# Mus musculus Cul2 (Cullin-2) [Q9D4H8] (entries 1 to 176 of 352)

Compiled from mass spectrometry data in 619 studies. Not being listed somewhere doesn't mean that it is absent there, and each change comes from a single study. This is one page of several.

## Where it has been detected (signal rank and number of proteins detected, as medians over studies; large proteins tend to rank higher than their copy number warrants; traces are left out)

  NSC-34 cells: rank 280 of 6300 (1 study)
  N9 microglia: rank 390 of 6300 (1 study)
  cortical astrocytes: rank 410 of 6500 (1 study)
  diaphragm: rank 510 of 6100 (1 study)
  ML-1 cells: rank 560 of 7000 (1 study)
  cultured hippocampal neurons: rank 450 of 4400 (1 study)
  thalamus: rank 750 of 8800 (1 study)
  immortalized macrophages: rank 580 of 4900 (1 study)
  Th2 cells: rank 770 of 7200 (2 studies, 450 to 1100)
  lymph node T cells: rank 780 of 7000 (1 study)
  midbrain: rank 680 of 5100 (1 study)
  spinal cord stem cell cultures: rank 700 of 4900 (1 study)
  LLC cells: rank 790 of 5500 (1 study)
  glomeruli: rank 1100 of 9700 (1 study)
  spinal cord neural stem cells: rank 790 of 5400 (1 study)
  MH22a cells: rank 900 of 6300 (1 study)
  embryo head: rank 1000 of 7400 (1 study)
  retinal progenitor cells: rank 810 of 4700 (1 study)
  somites: rank 1100 of 7500 (1 study)
  anterior presomitic mesoderm: rank 1100 of 7500 (1 study)
  B16 cells: rank 920 of 5600 (1 study)
  late 2-cell embryo: rank 910 of 5200 (2 studies, 840 to 980)
  B16-F10 cells: rank 1100 of 7400 (1 study)
  MII oocytes: rank 950 of 5200 (3 studies, 920 to 1100)
  mini-oocytes: rank 1000 of 6000 (1 study)
  cortical neurons (Mus musculus with West Nile virus): rank 930 of 4800 (1 study)
  forebrain: rank 1200 of 7600 (1 study)
  gastruloids: rank 960 of 5000 (1 study)
  posterior presomitic mesoderm: rank 1200 of 7400 (1 study)
  blood progenitor cells: rank 1300 of 8300 (1 study)
  prefrontal cortex: rank 1000 of 5600 (4 studies, 910 to 1400)
  late 1-cell embryo: rank 1000 of 5200 (2 studies)
  spinal cord macrophages: rank 1300 of 8400 (1 study)
  hepatocytes: rank 1200 of 6600 (3 studies, 660 to 4300)
  MutuDC cells: rank 1200 of 6400 (1 study)
  8-cell embryo: rank 900 of 3900 (2 studies, 800 to 990)
  hypothalamus: rank 1100 of 6000 (7 studies, 920 to 2200)
  head: rank 1100 of 5800 (1 study)
  Th17 cells: rank 1000 of 4600 (2 studies, 750 to 1200)
  blastocyst: rank 960 of 4200 (3 studies, 760 to 1000)
  iKras PDAC cells: rank 1100 of 5100 (1 study)
  rectus femoris muscle: rank 800 of 2700 (1 study)
  quadriceps muscle: rank 870 of 3100 (3 studies, 480 to 1000)
  pluripotent stem cells: rank 1300 of 7000 (1 study)
  embryonic stem cells: rank 1100 of 4900 (26 studies, middle half 860 to 1600)
  bone marrow inflammatory monocytes: rank 1300 of 6700 (1 study)
  muscle: rank 950 of 3500 (2 studies, 740 to 1200)
  lung fibroblasts: rank 1400 of 7100 (1 study)
  activated splenocytes: rank 1200 of 5000 (1 study)
  ventral tegmental area: rank 950 of 3200 (1 study)
  primary neurons: rank 1600 of 9200 (1 study)
  embryo: rank 1200 of 5400 (2 studies, 1000 to 1400)
  cortex: rank 1200 of 5400 (2 studies, 1200 to 1300)
  olfactory bulb: rank 1200 of 5200 (2 studies, 290 to 2100)
  Ba/F3 cells: rank 1200 of 4900 (3 studies, 860 to 1500)
  full-grown oocytes: rank 1100 of 3800 (2 studies, 1000 to 1100)
  LM3 cells: rank 1300 of 5800 (1 study)
  forebrain excitatory neurons: rank 1200 of 4700 (1 study)
  hippocampal neurons: rank 1500 of 7300 (2 studies)
  corpus callosum: rank 1300 of 5100 (2 studies, 1200 to 1300)
  IMG microglial cells: rank 1600 of 7700 (2 studies, 1500 to 1700)
  neural progenitor cells: rank 1200 of 4600 (2 studies, 1000 to 1400)
  activated CD4+ T cells: rank 1200 of 4600 (2 studies, 940 to 1500)
  cytotoxic T cells: rank 1500 of 6600 (5 studies, 1200 to 2100)
  activated B cells: rank 1600 of 7800 (2 studies, 1400 to 1800)
  morula: rank 1100 of 3300 (3 studies, 980 to 1300)
  cortico-hippocampal neurons: rank 1100 of 3800 (1 study)
  naive CD4+ T cells: rank 1200 of 4200 (2 studies)
  tenocytes: rank 1500 of 6200 (1 study)
  nucleus accumbens: rank 1100 of 3600 (2 studies, 1100 to 1200)
  CLU177 cells: rank 1200 of 4100 (1 study)
  immortalized bone marrow-derived macrophages: rank 1400 of 5100 (3 studies, 1200 to 3300)
  round spermatids: rank 1500 of 6100 (2 studies, 1200 to 1700)
  Hoxb8-FL cells: rank 970 of 2600 (1 study)
  E0771 cells: rank 1500 of 6000 (1 study)
  spermatocytes: rank 1600 of 7000 (1 study)
  preosteoclasts: rank 1400 of 5600 (1 study)
  soleus muscle: rank 1300 of 4800 (5 studies, 1100 to 1900)
  neural stem cells: rank 1200 of 4000 (3 studies, 1000 to 1800)
  podocytes: rank 1400 of 5500 (2 studies, 1000 to 1800)
  B cells: rank 1600 of 6800 (2 studies, 670 to 2600)
  brain: rank 1400 of 5100 (41 studies, middle half 830 to 1700)
  lens: rank 1100 of 3100 (2 studies, 1000 to 1200)
  dorsal root ganglion: rank 1800 of 7900 (3 studies, 1500 to 1800)
  gastrocnemius muscle: rank 1200 of 3400 (5 studies, 540 to 1500)
  hippocampus: rank 1300 of 4400 (39 studies, middle half 1100 to 1800)
  lung adenocarcinoma cells: rank 1500 of 5500 (1 study)
  alveolar type 2 cells: rank 1300 of 3700 (1 study)
  4-cell embryo: rank 930 of 2000 (3 studies, 910 to 1200)
  small intestine: rank 1600 of 6000 (2 studies)
  gastric epithelial cells: rank 1400 of 4400 (1 study)
  pericytes: rank 1500 of 5000 (1 study)
  T cells: rank 1600 of 6100 (3 studies, 1600 to 2100)
  mixed forebrain culture: rank 1200 of 3300 (1 study)
  oocytes: rank 1300 of 3600 (5 studies, 730 to 1600)
  striatum: rank 1600 of 5700 (7 studies, 570 to 1700)
  lung tumor: rank 1500 of 5000 (2 studies, 1300 to 1700)
  Hepa 1-6 cells: rank 1900 of 7800 (1 study)
  T-cell blasts: rank 1400 of 4100 (1 study)
  cerebral cortex: rank 1500 of 4500 (15 studies, middle half 1000 to 1500)
  left atrium: rank 1600 of 5300 (2 studies, 1400 to 1700)
  C2C12 cells: rank 1700 of 6100 (2 studies, 1500 to 2000)
  cortical neurons: rank 1600 of 5200 (8 studies, middle half 1000 to 1700)
  skeletal muscle fibers: rank 950 of 1800 (1 study)
  heart left ventricle: rank 1500 of 4600 (4 studies, 1000 to 2000)
  liver sinusoidal endothelial cells: rank 1800 of 6500 (1 study)
  AML12 cells: rank 1400 of 4100 (3 studies, 1300 to 1900)
  right atrium: rank 1700 of 5500 (2 studies, 1500 to 1800)
  bone marrow pro/pre-B cells: rank 1500 of 4200 (1 study)
  lens fiber cells: rank 1100 of 2300 (1 study)
  tail tendon: rank 1100 of 2300 (1 study)
  thoracic aorta: rank 2000 of 7900 (1 study)
  spermatogonia: rank 1700 of 5900 (2 studies, 1100 to 2300)
  fibroblasts: rank 1800 of 6400 (2 studies, 1400 to 2300)
  NIH-3T3 cells: rank 1600 of 4900 (5 studies, 1000 to 2300)
  skeletal muscle: rank 1400 of 3500 (14 studies, middle half 960 to 1600)
  Pfa1 embryonic fibroblasts: rank 1200 of 2800 (1 study)
  cardiomyocytes: rank 1800 of 5800 (2 studies, 1000 to 2500)
  sciatic nerve: rank 1800 of 6400 (5 studies, 1000 to 2800)
  testis: rank 1700 of 5500 (8 studies, middle half 1300 to 2000)
  peripheral nerve: rank 1300 of 2900 (1 study)
  right ventricle: rank 1600 of 4900 (3 studies, 1600 to 1900)
  colon epithelial cells: rank 1800 of 5800 (4 studies, 1400 to 3300)
  cardiac outflow tract: rank 1900 of 6200 (1 study)
  colon (Mus musculus with Citrobacter rodentium): rank 1600 of 4700 (1 study)
  heart: rank 1600 of 4400 (23 studies, middle half 1300 to 2100)
  kidney medullary cells: rank 1500 of 4200 (1 study)
  subcutaneous adipose tissue: rank 2200 of 8700 (1 study)
  embryonic cerebral cortex: rank 1900 of 6200 (2 studies, 1800 to 2000)
  reticulocytes: rank 1100 of 2000 (1 study)
  CD4+ T cells: rank 2000 of 7100 (7 studies, 1800 to 3500)
  bone marrow: rank 1900 of 6200 (3 studies, 1700 to 2200)
  brown adipose tissue: rank 1700 of 4700 (7 studies, 1500 to 3300)
  muscle satellite cells: rank 1300 of 2700 (1 study)
  thymus: rank 2200 of 7800 (3 studies, 1400 to 2600)
  MPC3 cells: rank 1200 of 2500 (1 study)
  oocytes and preimplantation embryos: rank 1300 of 2600 (1 study)
  embryonic fibroblasts: rank 2000 of 6400 (20 studies, middle half 1100 to 2300)
  dentate gyrus granule cell layer: rank 1500 of 3700 (1 study)
  triceps brachii muscle: rank 1100 of 2000 (1 study)
  2-cell embryo: rank 1200 of 2200 (1 study)
  Neuro-2a cells: rank 2100 of 7200 (2 studies, 1500 to 2800)
  large intestine: rank 2100 of 7300 (1 study)
  visceral adipose tissue: rank 2300 of 8700 (1 study)
  inhibitory forebrain neurons: rank 1600 of 3800 (1 study)
  muscle-tendon junction: rank 1500 of 3400 (1 study)
  neocortex: rank 1800 of 5100 (1 study)
  kidney glomerulus: rank 2400 of 8800 (1 study)
  neural retina: rank 2000 of 6200 (2 studies, 1900 to 2200)
  hippocampal CA pyramidal cell layer: rank 1600 of 3800 (1 study)
  neuroblastoma tumor: rank 2400 of 8200 (2 studies, 2100 to 2600)
  AML cells: rank 1900 of 5600 (1 study)
  spleen: rank 2100 of 6600 (11 studies, middle half 1800 to 2700)
  bone marrow neutrophils: rank 1600 of 3800 (2 studies, 1200 to 2000)
  small cell lung cancer cells: rank 2000 of 5700 (1 study)
  distal colon: rank 2000 of 6000 (1 study)
  gonadal adipose tissue: rank 2100 of 6400 (1 study)
  liver: rank 1900 of 5200 (69 studies, middle half 1400 to 2300)
  hepatoma cells: rank 2400 of 8600 (1 study)
  left ventricle: rank 1800 of 4800 (5 studies, 1300 to 2100)
  MIN6 cells: rank 2000 of 5600 (2 studies, 1000 to 3000)
  tibialis anterior muscle: rank 1200 of 2000 (3 studies, 920 to 1500)
  kidney: rank 2000 of 5700 (21 studies, middle half 1700 to 2600)
  brainstem: rank 1900 of 5000 (2 studies, 1500 to 2200)
  ileum: rank 2100 of 6100 (1 study)
  cerebellum: rank 2100 of 6000 (7 studies, 690 to 3400)
  CD8+ T cells: rank 2200 of 6600 (13 studies, middle half 1700 to 2500)
  bone marrow-derived dendritic cells: rank 1400 of 2600 (1 study)
  sperm: rank 1800 of 4200 (3 studies, 1600 to 2000)
  kidney tubules: rank 2100 of 6100 (2 studies, 2000 to 2200)
  leukemia stem cells: rank 2100 of 6100 (2 studies, 1900 to 2400)
  proximal colon: rank 2100 of 5900 (1 study)
  Hoxb8-derived macrophages: rank 2000 of 5100 (2 studies, 1800 to 2100)
  cultured microglia: rank 2300 of 7000 (1 study)
  BV-2 cells: rank 2200 of 6100 (4 studies, 1500 to 2700)
  bone marrow-derived macrophages: rank 2200 of 6200 (7 studies, 1100 to 3200)